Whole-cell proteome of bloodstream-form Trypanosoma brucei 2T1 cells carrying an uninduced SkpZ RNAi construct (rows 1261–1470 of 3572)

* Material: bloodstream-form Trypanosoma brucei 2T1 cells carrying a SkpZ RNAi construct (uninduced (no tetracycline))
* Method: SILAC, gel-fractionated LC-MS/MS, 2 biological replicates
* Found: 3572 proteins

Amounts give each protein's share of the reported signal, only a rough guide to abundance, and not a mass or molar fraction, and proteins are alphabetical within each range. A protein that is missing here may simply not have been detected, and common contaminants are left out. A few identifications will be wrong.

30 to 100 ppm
Gene	Accession	Protein name
Tb11.v5.0325	Tb11.v5.0325.1-p1	retrotransposon hot spot (RHS) protein, putative
Tb11.v5.0480	Tb11.v5.0480.1-p1	DNA-directed RNA polymerase, alpha subunit, putative
Tb11.v5.0489	Tb11.v5.0489.1-p1	retrotransposon hot spot (RHS) protein, putative
Tb11.v5.0731	Tb11.v5.0731.1-p1	65 kDa invariant surface glycoprotein, putative
Tb11.v5.0752	Tb11.v5.0752.1-p1	expression site-associated gene 3 (ESAG3) protein, putative
Tb11.v5.0806	Tb11.v5.0806.1-p1	hypothetical protein, conserved
Tb927.1.1710	Tb927.1.1710	transmembrane protein, conserved
Tb927.1.4180	Tb927.1.4180	leucine-rich repeat protein (LRRP), putative
Tb927.1.4690	Tb927.1.4690	Protein arginine N-methyltransferase 1 catalytic subunit
Tb927.1.860	Tb927.1.860	transmembrane protein, putative
Tb927.1.90	Tb927.1.90:pseudogenic_transcript-p1	retrotransposon hot spot protein (RHS, pseudogene), putative
Tb927.10.10830	Tb927.10.10830:mRNA-p1	RGG-containing protein 2
Tb927.10.11530	Tb927.10.11530:mRNA-p1	hypothetical protein, conserved
Tb927.10.12010	Tb927.10.12010:mRNA-p1	hypothetical protein, conserved
Tb927.10.12240	Tb927.10.12240:mRNA-p1	3-ketoacyl-CoA reductase, putative
Tb927.10.12660	Tb927.10.12660:mRNA-p1	pumilio/PUF RNA binding protein 2
Tb927.10.14610	Tb927.10.14610:mRNA-p1	leucine-rich repeat protein (LRRP), putative
Tb927.10.14690	Tb927.10.14690:mRNA-p1	syntaxin, putative
Tb927.10.14800	Tb927.10.14800:mRNA-p1	mitogen-activated protein kinase 9, putative
Tb927.10.14950	Tb927.10.14950:mRNA-p1	Zinc finger CCCH domain-containing protein 40
Tb927.10.15200	Tb927.10.15200:mRNA-p1	Predicted coiled-coil domain-containing protein (DUF2360), putative
Tb927.10.15440	Tb927.10.15440:mRNA-p1	hypothetical protein, conserved
Tb927.10.15530	Tb927.10.15530:mRNA-p1	ABC transport system ATP-binding protein, putative
Tb927.10.3150	Tb927.10.3150:mRNA-p1	N-acetyltransferase, putative
Tb927.10.4940	Tb927.10.4940:mRNA-p1	Nuclear Dbf2-related kinase
Tb927.10.5010	Tb927.10.5010:mRNA-p1	Elongation factor G1, mitochondrial, putative
Tb927.10.5020	Tb927.10.5020:mRNA-p1	Eukaryotic translation initiation factor 4E type 5
Tb927.10.510	Tb927.10.510:mRNA-p1	Present in the outer mitochondrial membrane proteome 19
Tb927.10.5400	Tb927.10.5400:mRNA-p1	hypothetical protein, conserved
Tb927.10.5450	Tb927.10.5450:mRNA-p1	ISWI complex protein
Tb927.10.5630	Tb927.10.5630:mRNA-p1	hypothetical protein, conserved
Tb927.10.5880	Tb927.10.5880:mRNA-p1	Proteophosphoglycan, putative
Tb927.10.6670	Tb927.10.6670:mRNA-p1	dynein light chain, putative
Tb927.10.6780	Tb927.10.6780:mRNA-p1	vacuolar protein sorting-associated protein 45, putative
Tb927.10.7120	Tb927.10.7120:mRNA-p1	hypothetical protein, conserved
Tb927.10.7200	Tb927.10.7200:mRNA-p1	TPR repeat, putative
Tb927.10.7630	Tb927.10.7630:mRNA-p1	transportin2- like protein
Tb927.10.7700	Tb927.10.7700:mRNA-p1	ATP-binding cassette protein subfamily G
Tb927.10.7920	Tb927.10.7920:mRNA-p1	hypothetical protein, conserved
Tb927.10.8000	Tb927.10.8000:mRNA-p1	hypothetical protein, conserved
Tb927.10.8030	Tb927.10.8030:mRNA-p1	Mitochondrial ATP synthase subunit 5
Tb927.10.9640	Tb927.10.9640:mRNA-p1	hypothetical protein, conserved
Tb927.10.9830	Tb927.10.9830:mRNA-p1	Mitochondrial ATP synthase subunit, putative
Tb927.11.10030	Tb927.11.10030:mRNA-p1	60S ribosomal protein L29, putative
Tb927.11.10090	Tb927.11.10090:mRNA-p1	hypothetical protein, conserved
Tb927.11.11080	Tb927.11.11080:mRNA-p1	Nucleoporin NUP149
Tb927.11.1150	Tb927.11.1150:mRNA-p1	radial spoke protein 3
Tb927.11.11570	Tb927.11.11570:mRNA-p1	Translation initiation factor eIF-2B subunit epsilon, putative
Tb927.11.11850	Tb927.11.11850:mRNA-p1	splicing factor 3B subunit 1, putative
Tb927.11.12060	Tb927.11.12060:mRNA-p1	Peroxisomal biogenesis factor 11 (PEX11), putative
Tb927.11.12230	Tb927.11.12230:mRNA-p1	ATP-dependent protease ATPase subunit HslU2
Tb927.11.13130	Tb927.11.13130:mRNA-p1	membrane-bound acid phosphatase 1 precursor
Tb927.11.13300	Tb927.11.13300:mRNA-p1	Intraflagellar transport protein 25 homolog, putative
Tb927.11.13750	Tb927.11.13750:mRNA-p1	Ras-related protein Rab4
Tb927.11.14360	Tb927.11.14360:mRNA-p1	mitochondrial carrier protein
Tb927.11.14590	Tb927.11.14590:mRNA-p1	G5-interacting protein
Tb927.11.14730	Tb927.11.14730:mRNA-p1	Metalloprotease M41 FtsH, putative
Tb927.11.15120	Tb927.11.15120:mRNA-p1	hypothetical protein, conserved
Tb927.11.15210	Tb927.11.15210:mRNA-p1	TLR4 regulator and MIR-interacting MSAP, putative
Tb927.11.15730	Tb927.11.15730:mRNA-p1	cyclic nucleotide-binding domain containing protein, putative
Tb927.11.15750	Tb927.11.15750:mRNA-p1	AMP deaminase, putative
Tb927.11.16110	Tb927.11.16110:mRNA-p1	integrin alpha chain protein, putative
Tb927.11.16410	Tb927.11.16410:mRNA-p1	enolase, putative
Tb927.11.1680	Tb927.11.1680:mRNA-p1	vesicular-fusion protein SEC18, putative
Tb927.11.2070	Tb927.11.2070:mRNA-p1	hypothetical protein, conserved
Tb927.11.2570	Tb927.11.2570:mRNA-p1	hypothetical protein, conserved
Tb927.11.2740	Tb927.11.2740:mRNA-p1	hypothetical protein, conserved
Tb927.11.2790	Tb927.11.2790:mRNA-p1	Solute carrier (proton/amino acid symporter), TRAMD3 or PAT1, putative
Tb927.11.3970	Tb927.11.3970:mRNA-p1	hypothetical protein, conserved
Tb927.11.530	Tb927.11.530:mRNA-p1	RNA-binding protein, putative
Tb927.11.5400	Tb927.11.5400:mRNA-p1	signal recognition particle 54 kDa
Tb927.11.5510	Tb927.11.5510:mRNA-p1	dynein light chain p28, axonemal, putative
Tb927.11.5600	Tb927.11.5600:mRNA-p1	Archaic Translocase of outer membrane 14 kDa subunit
Tb927.11.5910	Tb927.11.5910:mRNA-p1	WASH complex subunit 7, N-terminal/WASH complex subunit 7/WASH complex subunit 7, C-terminal, putative
Tb927.11.610	Tb927.11.610:mRNA-p1	hypothetical protein, conserved
Tb927.11.6250	Tb927.11.6250:mRNA-p1	Mitochondrial ATP synthase subunit, putative
Tb927.11.7100	Tb927.11.7100:mRNA-p1	cytoplasmic translation machinery associated protein, putative
Tb927.11.7940	Tb927.11.7940:mRNA-p1	calmodulin, putative
Tb927.11.800	Tb927.11.800:mRNA-p1	prefoldin subunit, putative
Tb927.11.8800	Tb927.11.8800:mRNA-p1	hypothetical protein, conserved
Tb927.11.9100	Tb927.11.9100:mRNA-p1	Domain of unknown function (DUF4586), putative
Tb927.11.9440	Tb927.11.9440:mRNA-p1	Component of motile flagella 63
Tb927.2.1140	Tb927.2.1140:pseudogenic_transcript-p1	retrotransposon hot spot protein 3 (RHS3), interrupted
Tb927.2.1810	Tb927.2.1810:mRNA-p1	chromatin-remodeling complex atpase chain iswi
Tb927.2.2460	Tb927.2.2460:mRNA-p1	ubiquitin-conjugating enzyme E2, putative
Tb927.2.2530	Tb927.2.2530:mRNA-p1	hypothetical protein, conserved
Tb927.2.3020	Tb927.2.3020:mRNA-p1	Component of motile flagella 76
Tb927.2.4060	Tb927.2.4060:mRNA-p1	Dynein intermediate chain 138
Tb927.2.4850	Tb927.2.4850:mRNA-p1	Phosducin, putative
Tb927.2.4870	Tb927.2.4870:mRNA-p1	kinetoplastid-specific dual specificity phosphatase, putative
Tb927.2.5030	Tb927.2.5030:mRNA-p1	transcription elongation factor SPT5, putative
Tb927.2.510	Tb927.2.510:mRNA-p1	retrotransposon hot spot protein 4 (RHS4), putative
Tb927.2.5850	Tb927.2.5850:mRNA-p1	small nuclear ribonucleoprotein SmD2
Tb927.2.830	Tb927.2.830:pseudogenic_transcript-p1	retrotransposon hot spot protein 1 (RHS1), interrupted
Tb927.3.1290	Tb927.3.1290:mRNA-p1	cullin 4B, putative
Tb927.3.1820	Tb927.3.1820:mRNA-p1	mitochondrial RNA binding complex 1 subunit
Tb927.3.3480	Tb927.3.3480:mRNA-p1	U2 small nuclear ribonucleoprotein B, putative
Tb927.3.3830	Tb927.3.3830:mRNA-p1	hypothetical protein, conserved
Tb927.3.4260	Tb927.3.4260:mRNA-p1	Acetyl-CoA hydrolase
Tb927.3.4420	Tb927.3.4420:mRNA-p1	hypothetical protein, conserved
Tb927.3.5430	Tb927.3.5430:mRNA-p1	hypothetical protein, conserved
Tb927.3.5580	Tb927.3.5580:mRNA-p1	tryptophanyl-tRNA synthetase
Tb927.3.800	Tb927.3.800:mRNA-p1	Vacuolar iron transporter 1, putative
Tb927.3.980	Tb927.3.980:mRNA-p1	hypothetical protein, conserved
Tb927.4.110	Tb927.4.110:pseudogenic_transcript-p1	retrotransposon hot spot protein 1 (RHS1), interrupted
Tb927.4.1510	Tb927.4.1510:mRNA-p1	phospholipid-translocating ATPase, putative
Tb927.4.1600	Tb927.4.1600:mRNA-p1	AAA domain containing protein, putative
Tb927.4.1630	Tb927.4.1630:mRNA-p1	ribosomal RNA processing protein 6
Tb927.4.2300	Tb927.4.2300:mRNA-p1	hypothetical protein, conserved
Tb927.4.2600	Tb927.4.2600:mRNA-p1	SUMO-interacting motif-containing protein
Tb927.4.3160	Tb927.4.3160:mRNA-p1	dihydroxyacetone phosphate acyltransferase, putative
Tb927.4.3380	Tb927.4.3380:mRNA-p1	myosin IB heavy chain, putative
Tb927.4.4350	Tb927.4.4350:mRNA-p1	emp24/gp25L/p24 family/GOLD, putative
Tb927.4.4660	Tb927.4.4660:mRNA-p1	Protein of unknown function DUF84, putative
Tb927.4.470	Tb927.4.470:mRNA-p1	snoRNP protein GAR1, putative
Tb927.4.5130	Tb927.4.5130:mRNA-p1	KH domain/Domain of unknown function (DUF1771)/Smr domain containing protein, putative
Tb927.4.920	Tb927.4.920:mRNA-p1	TPR repeat, putative
Tb927.5.1130	Tb927.5.1130:mRNA-p1	hypothetical protein, conserved
Tb927.5.1250	Tb927.5.1250:mRNA-p1	GAF domain/TIP41-like family, putative
Tb927.5.1820	Tb927.5.1820:mRNA-p1	60S acidic ribosomal protein, putative
Tb927.5.1900	Tb927.5.1900:mRNA-p1	Outer dynein arm docking complex protein 1, putative
Tb927.5.1940	Tb927.5.1940:mRNA-p1	hypothetical protein, conserved
Tb927.5.2160	Tb927.5.2160:mRNA-p1	conserved protein
Tb927.5.2500	Tb927.5.2500:mRNA-p1	hypothetical protein, conserved
Tb927.5.2590	Tb927.5.2590:mRNA-p1	Macro domain containing protein, putative
Tb927.5.2620	Tb927.5.2620:mRNA-p1	hypothetical protein, conserved
Tb927.5.2690	Tb927.5.2690:mRNA-p1	inositol-1(or 4)-monophosphatase 1, putative
Tb927.5.2790	Tb927.5.2790:mRNA-p1	mitochondrial DNA polymerase beta-PAK
Tb927.5.2850	Tb927.5.2850:mRNA-p1	radial spoke protein RSP2, putative
Tb927.5.3250	Tb927.5.3250.1:mRNA-p1	hypothetical protein, conserved
Tb927.5.3390	Tb927.5.3390:pseudogenic_transcript-p1	ADG1, pseudogene
Tb927.5.3550	Tb927.5.3550:mRNA-p1	hypothetical protein, conserved
Tb927.5.4150	Tb927.5.4150:mRNA-p1	hypothetical protein, conserved
Tb927.5.4390	Tb927.5.4390:mRNA-p1	hypothetical protein, conserved
Tb927.5.500	Tb927.5.500:mRNA-p1	hypothetical protein, conserved
Tb927.5.780	Tb927.5.780:mRNA-p1	hypothetical protein, conserved
Tb927.6.1480	Tb927.6.1480:mRNA-p1	hypothetical protein, conserved
Tb927.6.2690	Tb927.6.2690:mRNA-p1	ubiquitin carboxyl-terminal hydrolase, putative
Tb927.6.2720	Tb927.6.2720:mRNA-p1	calcium-binding protein, putative
Tb927.6.2940	Tb927.6.2940:mRNA-p1	phosphopantothenoylcysteine decarboxylase, putative
Tb927.6.3670	Tb927.6.3670:mRNA-p1	paraflagellar rod component, putative
Tb927.6.4090	Tb927.6.4090:mRNA-p1	chaperonin HSP60, mitochondrial precursor, putative
Tb927.6.4520	Tb927.6.4520:mRNA-p1	Tumour suppressor, Mitostatin, putative
Tb927.6.4970	Tb927.6.4970:mRNA-p1	serine/arginine-rich protein specific kinase SRPK, putative
Tb927.6.5050	Tb927.6.5050:mRNA-p1	V-type ATPase, C subunit, putative
Tb927.6.5110	Tb927.6.5110:mRNA-p1	damage-specific DNA binding protein, putative
Tb927.6.620	Tb927.6.620:mRNA-p1	hypothetical protein, conserved
Tb927.7.1100	Tb927.7.1100:mRNA-p1	hypothetical protein, conserved
Tb927.7.1430	Tb927.7.1430:mRNA-p1	leucine-rich repeat protein (LRRP), putative
Tb927.7.2360	Tb927.7.2360:mRNA-p1	N-acetyltransferase, putative
Tb927.7.2710	Tb927.7.2710:mRNA-p1	NADH-cytochrome b5 reductase, putative
Tb927.7.2970	Tb927.7.2970:mRNA-p1	ATP-dependent DEAD/H RNA helicase, putative
Tb927.7.3120	Tb927.7.3120:mRNA-p1	small nuclear ribonucleoprotein SmD1
Tb927.7.3490	Tb927.7.3490:mRNA-p1	synaptojanin, putative
Tb927.7.3500	Tb927.7.3500:mRNA-p1	Prostaglandin E synthase
Tb927.7.3880	Tb927.7.3880:mRNA-p1	Basal body protein
Tb927.7.3970	Tb927.7.3970:mRNA-p1	hypothetical protein, conserved
Tb927.7.4440	Tb927.7.4440:mRNA-p1	NAD dependent epimerase/dehydratase family, putative
Tb927.7.470	Tb927.7.470:mRNA-p1	Enriched in surface-labeled proteome protein 14
Tb927.7.4700	Tb927.7.4700:mRNA-p1	WD domain, G-beta repeat, putative
Tb927.7.5030	Tb927.7.5030:mRNA-p1	hypothetical protein, conserved
Tb927.7.5160	Tb927.7.5160:mRNA-p1	deoxyuridine triphosphatase, putative
Tb927.7.5350	Tb927.7.5350:mRNA-p1	hypothetical protein, conserved
Tb927.7.6610	Tb927.7.6610:mRNA-p1	hypothetical protein, conserved
Tb927.7.7530	Tb927.7.7530:mRNA-p1	receptor-type adenylate cyclase GRESAG 4, putative
Tb927.7.940	Tb927.7.940:mRNA-p1	protein kinase C substrate protein, heavy chain, putative
Tb927.7.990	Tb927.7.990:mRNA-p1	chaperone protein DnaJ, putative
Tb927.8.1540	Tb927.8.1540:mRNA-p1	hypothetical protein, conserved
Tb927.8.1590	Tb927.8.1590:mRNA-p1	ubiquitin-protein ligase, putative
Tb927.8.1790	Tb927.8.1790:mRNA-p1	hypothetical protein, conserved
Tb927.8.2310	Tb927.8.2310:mRNA-p1	(H+)-ATPase G subunit, putative
Tb927.8.2860	Tb927.8.2860:mRNA-p1	hypothetical protein, conserved
Tb927.8.3410	Tb927.8.3410:mRNA-p1	Inositol hexakisphosphate, putative
Tb927.8.3800	Tb927.8.3800:mRNA-p1	guanosine diphosphatase, putative
Tb927.8.3870	Tb927.8.3870:mRNA-p1	Nucleolar protein 127
Tb927.8.3950	Tb927.8.3950:mRNA-p1	hypothetical protein, conserved
Tb927.8.5030	Tb927.8.5030:mRNA-p1	transport protein particle (TRAPP) component, Bet3, putative
Tb927.8.5050	Tb927.8.5050:mRNA-p1	OTU-like cysteine protease, putative
Tb927.8.5230	Tb927.8.5230:mRNA-p1	peptidyl-prolyl cis-trans isomerase, putative
Tb927.8.6230	Tb927.8.6230:mRNA-p1	hypothetical protein, conserved
Tb927.8.6330	Tb927.8.6330:mRNA-p1	WD domain, G-beta repeat/PFU (PLAA family ubiquitin binding), putative
Tb927.8.7010	Tb927.8.7010:mRNA-p1	chaperone protein DnaJ, putative
Tb927.8.7450	Tb927.8.7450:mRNA-p1	myosin heavy chain kinase A, putative
Tb927.8.7530	Tb927.8.7530:mRNA-p1	3,2-trans-enoyl-CoA isomerase, mitochondrial precursor, putative
Tb927.8.760	Tb927.8.760:mRNA-p1	nucleolar RNA-binding protein
Tb927.8.8120	Tb927.8.8120:mRNA-p1	hypothetical protein, conserved
Tb927.9.10450	Tb927.9.10450:mRNA-p1	hypothetical protein, conserved
Tb927.9.10830	Tb927.9.10830:mRNA-p1	metal dependent 5-nucleotidase
Tb927.9.10920	Tb927.9.10920:mRNA-p1	kinetoplastid kinetochore protein 3
Tb927.9.11230	Tb927.9.11230:mRNA-p1	calmodulin-like protein, putative
Tb927.9.11260	Tb927.9.11260:mRNA-p1	nucleoside diphosphate kinase, putative
Tb927.9.11480	Tb927.9.11480:mRNA-p1	Enriched in surface-labeled proteome protein 9
Tb927.9.12700	Tb927.9.12700:mRNA-p1	phospholipase A1, putative
Tb927.9.12820	Tb927.9.12820:mRNA-p1	dynein light chain, putative
Tb927.9.12990	Tb927.9.12990:mRNA-p1	hypothetical protein, conserved
Tb927.9.1350	Tb927.9.1350:mRNA-p1	hypothetical protein, conserved
Tb927.9.13970	Tb927.9.13970:mRNA-p1	hypothetical protein, conserved
Tb927.9.14080	Tb927.9.14080:mRNA-p1	vesicle-associated membrane protein, putative
Tb927.9.1970	Tb927.9.1970:mRNA-p1	syntaxin binding protein 1, putative
Tb927.9.3400	Tb927.9.3400:mRNA-p1	endo-beta-N-acetylglucosaminidase, putative
Tb927.9.3750	Tb927.9.3750:mRNA-p1	hypothetical protein, conserved
Tb927.9.4040	Tb927.9.4040:mRNA-p1	nicotinamidase, putative
Tb927.9.6210	Tb927.9.6210:mRNA-p1	arginine kinase
Tb927.9.6350	Tb927.9.6350:mRNA-p1	inositol-1(or 4)-monophosphatase, putative
Tb927.9.6370	Tb927.9.6370:mRNA-p1	hypothetical protein, conserved
Tb927.9.6460	Tb927.9.6460:mRNA-p1	hypothetical protein, conserved
Tb927.9.6940	Tb927.9.6940:mRNA-p1	DNA topoisomerase type IB small subunit
Tb927.9.7080	Tb927.9.7080:mRNA-p1	hypothetical protein, conserved
Tb927.9.9410	Tb927.9.9410:mRNA-p1	inositol phosphorylceramide synthase
Tb927.9.9870	Tb927.9.9870:mRNA-p1	Kinesin-13 6, putative